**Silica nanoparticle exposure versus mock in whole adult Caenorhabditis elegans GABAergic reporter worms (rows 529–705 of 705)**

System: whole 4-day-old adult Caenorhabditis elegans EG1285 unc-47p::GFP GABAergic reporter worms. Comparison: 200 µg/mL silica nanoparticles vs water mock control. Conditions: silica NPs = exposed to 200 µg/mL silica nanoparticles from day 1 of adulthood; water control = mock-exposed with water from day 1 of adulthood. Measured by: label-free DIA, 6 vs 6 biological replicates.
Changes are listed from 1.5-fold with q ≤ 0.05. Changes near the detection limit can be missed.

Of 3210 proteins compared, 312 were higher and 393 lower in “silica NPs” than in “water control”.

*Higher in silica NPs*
* zwl-1 – Protein zwilch homolog [Q95XP9] | 1.6×, 6/6 agree
* rsu-1 – Ras SUppressor homolog [Q09497] | 1.6×, 6/6 agree
* C35D10.6 – Aldo_ket_red domain-containing protein [Q18483] | 1.6×, 6/6 agree
* mdf-2 – HORMA domain-containing protein [Q8T870] | 1.6×, 6/6 agree
* spon-1 – Spondin-1 [Q19305] | 1.6×, 5/5 agree
* daf-18 – Phosphatidylinositol 3,4,5-trisphosphate 3-phosphatase and dual-specificity protein phosphatase daf-18 [G5EE01] | 1.6×, 6/6 agree
* unc-59 – Septin [Q9U334] | 1.5×, 6/6 agree
* ubc-9 – SUMO-conjugating enzyme UBC9 [Q95017] | 1.5×, 6/6 agree
* ttr-14 – TransThyretin-Related family domain [Q22192] | 1.5×, 6/6 agree
* acin-1 – ACINus (Mammalian Apoptotic Chromatin condensation Inducer in the Nucleus) homolog [P91156] | 1.5×, 6/6 agree
* czw-1 – Centromere/kinetochore protein zw10 homolog [Q19642] | 1.5×, 5/6 agree
* ccr-4 – poly(A)-specific ribonuclease [G5EE09] | 1.5×, 6/6 agree
* mig-6 – Papilin [O76840] | 1.5×, 6/6 agree
* 5N226 – Alpha-2-MRAP_C domain-containing protein [G5EF26] | 1.5×, 6/6 agree
* ddi-1 – Protein DDI1 homolog 1 [Q17569] | 1.5×, 6/6 agree
* mvb-12 – Multivesicular body subunit 12A [Q17687] | 1.5×, 5/5 agree
* row-1 – Relative of Woc homolog [A5JYT9] | 1.5×, 6/6 agree
* wdr-48 – WD repeat-containing protein 48 homolog [Q20059] | 1.5×, 6/6 agree
* mcm-2 – DNA replication licensing factor MCM2 [Q9XXI9] | 1.5×, 6/6 agree
* rfc-3 – RFC (DNA replication factor) family [Q18547] | 1.5×, 5/6 agree
* cyn-11 – Peptidyl-prolyl cis-trans isomerase 11 [P52018] | 1.5×, 6/6 agree
* fcp-1 – RNA polymerase II subunit A C-terminal domain phosphatase [Q95QG8] | 1.5×, 6/6 agree
* lntl-1 – LIN-24 (Twenty-four) Like [H2KYP1] | 1.5×, 6/6 agree
* mek-5 – KH domain-containing protein [Q8MXD9] | 1.5×, 6/6 agree
* CELE_F53F8.5 – SAM domain-containing protein [O62258] | 1.5×, 5/6 agree
* CELE_R193.2 – VWFA domain-containing protein [Q9N5F6] | 1.5×, 6/6 agree
* wdr-12 – Ribosome biogenesis protein WDR12 homolog [P91343] | 1.5×, 6/6 agree
* CELE_Y69H2.7 – ATP-dependent DNA helicase [K8F7X9] | 1.5×, 6/6 agree
* ccar-1 – SAP domain-containing protein [A0A0S4XR43] | 1.5×, 6/6 agree
* ifc-2 – Intermediate filament protein ifc-2 [Q21067] | 1.5×, 5/6 agree
* rpa-2 – RPA_C domain-containing protein [Q95Y97] | 1.5×, 6/6 agree
* gpc-2 – G protein gamma domain-containing protein [G5ECT6] | 1.5×, 6/6 agree
* mcm-4 – DNA replication licensing factor mcm-4 [Q95XQ8] | 1.5×, 6/6 agree
* CELE_Y48B6A.13 – Diphosphomevalonate decarboxylase [Q9U294] | 1.5×, 6/6 agree
* tbb-1 – Tubulin beta chain [O17921] | 1.5×, 5/6 agree
* pro-1 – Pre-rRNA-processing protein pro-1 [Q22006] | 1.5×, 6/6 agree
* npa-1 – Nematode Polyprotein Allergen related [G5EF32] | 1.5×, 6/6 agree
* unc-61 – Septin-type G domain-containing protein [Q8I4C9] | 1.5×, 6/6 agree
* cap-2 – F-actin-capping protein subunit beta [P34686] | 1.5×, 6/6 agree
* tbg-1 – Tubulin gamma chain [P34475] | 1.5×, 6/6 agree
* teg-1 – Tumorous Enhancer of Glp-1(Gf) [Q9NAH3] | 1.5×, 6/6 agree
* cpf-1 – Cleavage stimulation factor 50 kDa subunit [Q19864] | 1.5×, 6/6 agree
* spd-5 – Spindle-defective protein 5 [P91349] | 1.5×, 6/6 agree
* C18B2.5 – G domain-containing protein [H2KYV3] | 1.5×, 6/6 agree

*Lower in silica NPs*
* rps-27A – Ubiquitin-like protein 1-ribosomal protein eS31 fusion protein [P37165] | 1.7×, 4/4 agree
* CELE_F33C8.4 – KIF-binding protein [Q17680] | 1.7×, 6/6 agree
* clu-1 – Clustered mitochondria protein homolog [P34466] | 1.7×, 6/6 agree
* dhs-28 – SCP2 domain-containing protein [Q21481] | 1.7×, 6/6 agree
* CELE_D1022.4 – DLH domain-containing protein [Q18926] | 1.7×, 6/6 agree
* CELE_Y32F6A.5 – Retinoid-inducible serine carboxypeptidase [G5EDP0] | 1.7×, 6/6 agree
* aprt-1 – Adenine phosphoribosyltransferase [P91455] | 1.7×, 6/6 agree
* CELE_K11D12.13 – BPTI/Kunitz inhibitor domain-containing protein [Q4R127] | 1.7×, 6/6 agree
* cyp-31a2 – CYtochrome P450 family [G5EGT6] | 1.7×, 6/6 agree
* ugt-29 – glucuronosyltransferase [H2L0C9] | 1.7×, 4/5 agree
* CELE_T12B3.3 – GP-PDE domain-containing protein [Q9UAW8] | 1.7×, 6/6 agree
* nst-1 – Guanine nucleotide-binding protein-like 3 homolog [Q21086] | 1.7×, 6/6 agree
* hphd-1 – Hydroxyacid-oxoacid transhydrogenase, mitochondrial [Q9U2M4] | 1.7×, 6/6 agree
* mmaa-1 – Methylmalonic aciduria type A homolog, mitochondrial [Q22111] | 1.7×, 6/6 agree
* ipla-1 – Intracellular phospholipase A1 [G5EEM9] | 1.7×, 6/6 agree
* pck-2 – phosphoenolpyruvate carboxykinase (GTP) [O02286] | 1.7×, 6/6 agree
* mrpl-14 – 60S ribosomal protein L23 [Q20430] | 1.7×, 6/6 agree
* dnj-7 – J domain-containing protein [P91189] | 1.7×, 6/6 agree
* asp-6 – Aspartic protease 6 [O01530] | 1.7×, 6/6 agree
* CELE_F07A11.5 – Ribokinase [Q19133] | 1.7×, 5/6 agree
* CELE_F49E2.5 – Translation initiation factor IF-2 [A0A4V0IJD5] | 1.7×, 6/6 agree
* pyk-1 – Pyruvate kinase [B7WNA0] | 1.7×, 6/6 agree
* aass-1 – Lysine ketoglutarate reductase [O44503] | 1.7×, 6/6 agree
* CELE_F55H12.4 – DB domain-containing protein [P90889] | 1.7×, 6/6 agree
* Y37D8A.2 – Putative phospholipase B-like 1 [Q9XWV2] | 1.7×, 6/6 agree
* CELE_F22B5.4 – Mitochondrial cytochrome c oxidase subunit VIa [Q19708] | 1.7×, 6/6 agree
* CELE_T13F3.6 – DUF19 domain-containing protein [O18089] | 1.7×, 6/6 agree
* alh-12 – Aldedh domain-containing protein [Q7Z1Q3] | 1.7×, 6/6 agree
* rml-5 – NAD(P)-bd_dom domain-containing protein [Q95XM5] | 1.7×, 5/5 agree
* gpi-1 – Glucose-6-phosphate isomerase [Q7K707] | 1.7×, 6/6 agree
* Y51H4A.7 – Probable urocanate hydratase [Q9NAE2] | 1.7×, 6/6 agree
* slc-25a21 – SLC (SoLute Carrier) homolog [O62347] | 1.7×, 6/6 agree
* iffb-1 – Eukaryotic translation initiation factor 5B [G5EGT7] | 1.7×, 6/6 agree
* CELE_T12D8.9 – Protein PFC0760c-like [G5EBU8] | 1.7×, 6/6 agree
* pdi-2 – Protein disulfide-isomerase 2 [Q17770] | 1.7×, 6/6 agree
* mmcm-1 – Probable methylmalonyl-CoA mutase, mitochondrial [Q23381] | 1.7×, 6/6 agree
* dkc-1 – Putative H/ACA ribonucleoprotein complex subunit 4 [O17919] | 1.7×, 6/6 agree
* eif-3.C – Eukaryotic translation initiation factor 3 subunit C [O02328] | 1.7×, 6/6 agree
* CELE_K12C11.1 – AMP_N domain-containing protein [O44995] | 1.7×, 6/6 agree
* clec-63 – C-type LECtin [O45444] | 1.7×, 6/6 agree
* pyr-1 – Multifunctional protein pyr-1 [Q18990] | 1.6×, 6/6 agree
* msra-1 – peptide-methionine (S)-S-oxide reductase [O02089] | 1.6×, 6/6 agree
* rml-3 – L-RhaMnose biosynthetic pathway [Q17993] | 1.6×, 5/5 agree
* mif-2 – MIF-like protein mif-2 [Q18785] | 1.6×, 6/6 agree
* F38B2.4 – Adenylate kinase isoenzyme 1 [Q20140] | 1.6×, 6/6 agree
* eif-1.a – Eukaryotic translation initiation factor 4C [Q9TXU7] | 1.6×, 6/6 agree
* daf-22 – Non-specific lipid-transfer protein-like 2 [G5EDP2] | 1.6×, 6/6 agree
* CELE_Y47G6A.22 – 3-oxoacyl-[acyl-carrier-protein] reductase FabG [Q8MXS8] | 1.6×, 6/6 agree
* art-1 – Probable very-long-chain enoyl-CoA reductase art-1 [Q9N5Y2] | 1.6×, 6/6 agree
* CELE_F17C8.9 – Aspartate dehydrogenase domain-containing protein [C0P278] | 1.6×, 6/6 agree
* maoc-1 – MAO-C-like dehydratase domain [Q19058] | 1.6×, 6/6 agree
* stdh-1 – Putative steroid dehydrogenase 1 [Q17703] | 1.6×, 6/6 agree
* aldo-2 – Fructose-bisphosphate aldolase 2 [P46563] | 1.6×, 6/6 agree
* rps-2 – Small ribosomal subunit protein uS5 [P51403] | 1.6×, 6/6 agree
* C24D10.6 – CHCH domain-containing protein [O44133] | 1.6×, 6/6 agree
* hprt-1 – Hypoxanthine phosphoribosyltransferase [Q9NF11] | 1.6×, 6/6 agree
* CELE_F35D11.4 – CYTH domain-containing protein [Q20034] | 1.6×, 6/6 agree
* T05G5.5 – Uncharacterized protein T05G5.5 [P34558] | 1.6×, 6/6 agree
* mce-1 – Mitochondrial methylmalonyl-CoA epimerase [G5EEG4] | 1.6×, 6/6 agree
* abt-4 – ABC Transporter family [Q9TXV8] | 1.6×, 3/3 agree
* CELE_F53F4.11 – Ribosomal l1 domain-containing protein [Q20720] | 1.6×, 6/6 agree
* rps-24 – 40S ribosomal protein S24 [Q1XFY9] | 1.6×, 6/6 agree
* B0250.5 – Probable 3-hydroxyisobutyrate dehydrogenase, mitochondrial [Q9XTI0] | 1.6×, 6/6 agree
* znf-622 – C2H2-type domain-containing protein [Q18037] | 1.6×, 6/6 agree
* T13F2.2 – Putative RNA polymerase II transcriptional coactivator [Q94045] | 1.6×, 6/6 agree
* aldo-1 – Fructose-bisphosphate aldolase 1 [P54216] | 1.6×, 6/6 agree
* jmjd-5 – Glucosamine 6-phosphate N-acetyltransferase [A0A2I2LDX7] | 1.6×, 6/6 agree
* C08E8.4 – NADAR domain-containing protein [G5EFJ3] | 1.6×, 3/3 agree
* ipgm-1 – 2,3-bisphosphoglycerate-independent phosphoglycerate mutase [G5EFZ1] | 1.6×, 6/6 agree
* CELE_F10A3.17 – FTH domain-containing protein [A7LPJ5] | 1.6×, 4/4 agree
* cest-33 – Esterase cest-33 [Q07085] | 1.6×, 6/6 agree
* rps-30 – 40S ribosomal protein S30 [Q18231] | 1.6×, 6/6 agree
* cst-1 – Serine/threonine-protein kinase cst-1 [Q9NB31] | 1.6×, 6/6 agree
* mrpl-22 – 39S ribosomal protein L22, mitochondrial [Q9XX18] | 1.6×, 5/6 agree
* C53D5.5 – Gamma-glutamyltranspeptidase 1 [Q9N5V4] | 1.6×, 5/5 agree
* ctg-2 – CRAL/TRIO and GOLD domain containing [B7WN92] | 1.6×, 6/6 agree
* F46H5.3 – Probable arginine kinase F46H5.3 [Q10454] | 1.6×, 6/6 agree
* acs-5 – Long-chain-fatty-acid--CoA ligase [Q9XWD1] | 1.6×, 6/6 agree
* vps-22 – Vacuolar-sorting protein SNF8 [Q18258] | 1.6×, 4/4 agree
* ufl-1 – E3 UFM1-protein ligase 1 homolog [Q17750] | 1.6×, 6/6 agree
* lpin-1 – LNS2 domain-containing protein [Q9XXT5] | 1.6×, 6/6 agree
* pfk-1.1 – ATP-dependent 6-phosphofructokinase 1 [Q9TZL8] | 1.6×, 6/6 agree
* rpl-17 – Large ribosomal subunit protein uL22 [Q9BL19] | 1.6×, 6/6 agree
* adah-1 – A_deaminase domain-containing protein [H2KYI5] | 1.6×, 6/6 agree
* CELE_D1086.11 – Secreted protein [C6KRN4] | 1.6×, 6/6 agree
* CELE_F46H5.7 – TDP43_N domain-containing protein [H2L048] | 1.6×, 6/6 agree
* C17C3.1 – Acyl-coenzyme A thioesterase 8 [B0M0L9] | 1.6×, 6/6 agree
* CELE_T10B5.3 – Utp12 domain-containing protein [O76407] | 1.6×, 5/6 agree
* puf-12 – Pumilio domain-containing protein 12 [Q09622] | 1.6×, 6/6 agree
* rpl-36 – Large ribosomal subunit protein eL36 [P49181] | 1.6×, 6/6 agree
* acdh-9 – Acyl CoA DeHydrogenase [Q95YB2] | 1.6×, 5/6 agree
* gcst-1 – Aminomethyltransferase [Q22968] | 1.6×, 6/6 agree
* CELE_W09D10.4 – Protein phosphatase [O18183] | 1.6×, 6/6 agree
* clk-1 – NADPH-dependent 3-demethoxyubiquinone 3-hydroxylase, mitochondrial [P48376] | 1.6×, 6/6 agree
* hpo-19 – NADH-cytochrome b5 reductase [O16521] | 1.6×, 6/6 agree
* CELE_Y82E9BR.14 – GLTP domain-containing protein [Q9BKS2] | 1.6×, 6/6 agree
* ckb-4 – Choline Kinase B [Q9GZF3] | 1.6×, 5/6 agree
* fbp-1 – fructose-bisphosphatase [G5EBJ7] | 1.6×, 6/6 agree
* sec-61.b – Protein transport protein Sec61 subunit beta [Q95XS2] | 1.6×, 6/6 agree
* hsp-16.1 – Heat shock protein Hsp-16.1/Hsp-16.11 [P34696] | 1.5×, 5/6 agree
* dhs-18 – DeHydrogenases, Short chain [Q18639] | 1.5×, 6/6 agree
* gldc-1 – Glycine cleavage system P protein [Q21962] | 1.5×, 6/6 agree
* C32E8.9 – Enoyl-CoA hydratase/isomerase family protein [P91130] | 1.5×, 6/6 agree
* CELE_Y39G8B.1 – Aldo_ket_red domain-containing protein [Q9NAI5] | 1.5×, 6/6 agree
* gdh-1 – Glutamate dehydrogenase [Q23621] | 1.5×, 6/6 agree
* Y53F4B.39 – Beta-lactamase-like protein 2 homolog [Q95Q18] | 1.5×, 6/6 agree
* F10G2.1 – UPF0376 protein F10G2.1 [Q22957] | 1.5×, 6/6 agree
* CELE_W04C9.4 – Uncharacterized protein [Q9TZE4] | 1.5×, 6/6 agree
* mdh-1 – Malate dehydrogenase, cytoplasmic [Q9UAV5] | 1.5×, 6/6 agree
* rpl-5 – Large ribosomal subunit protein uL18 [P49405] | 1.5×, 6/6 agree
* R53.4 – Putative ATP synthase subunit f, mitochondrial [Q22021] | 1.5×, 6/6 agree
* fib-1 – rRNA 2'-O-methyltransferase fibrillarin [Q22053] | 1.5×, 6/6 agree
* C49A9.9 – FHA domain-containing protein [Q9BKP7] | 1.5×, 6/6 agree
* vit-6 – Vitellogenin-6 [P18948] | 1.5×, 6/6 agree
* CELE_F20G2.2 – NAD(P)-binding protein [Q93545] | 1.5×, 6/6 agree
* rps-26 – Small ribosomal subunit protein eS26 [O45499] | 1.5×, 6/6 agree
* bicd-1 – Protein bicaudal D homolog [V6CJ04] | 1.5×, 6/6 agree
* K11H3.3 – Putative tricarboxylate transport protein, mitochondrial [P34519] | 1.5×, 6/6 agree
* CELE_Y26E6A.3 – Methyltransferase-like 26 [Q7YWR7] | 1.5×, 6/6 agree
* pro-3 – Protein SDA1 homolog [Q9NEU2] | 1.5×, 6/6 agree
* CELE_T25G3.3 – 60S ribosomal export protein NMD3 [Q22792] | 1.5×, 6/6 agree
* slc-25a18.1 – SLC (SoLute Carrier) homolog [Q93540] | 1.5×, 6/6 agree
* rpl-23A.1 – Large ribosomal subunit protein uL23A [P48162] | 1.5×, 6/6 agree
* CELE_F55B11.3 – Secreted protein [O17893] | 1.5×, 4/4 agree
* lys-8 – LYSozyme [Q09975] | 1.5×, 6/6 agree
* nucl-1 – Nucleolin homolog 1 [O45181] | 1.5×, 6/6 agree
* CELE_T10B11.6 – Transmembrane protein 53 [Q9TZH8] | 1.5×, 6/6 agree
* mrpl-21 – Mitochondrial Ribosomal Protein, Large [Q6A575] | 1.5×, 5/5 agree
* rps-23 – Small ribosomal subunit protein uS12 [Q19877] | 1.5×, 6/6 agree
* sql-1 – Suppressor of gpa-3QL dye-filling defect [D0Z5P0] | 1.5×, 6/6 agree
* ZK1307.1 – Uncharacterized protein ZK1307.1 [Q09359] | 1.5×, 6/6 agree
* pfkb-1.2 – 6-phosphofructo-2-kinase/fructose-2,6-bisphosphatase [Q21122] | 1.5×, 6/6 agree
* idhg-2 – Isocitrate dehydrogenase [Q95YD8] | 1.5×, 6/6 agree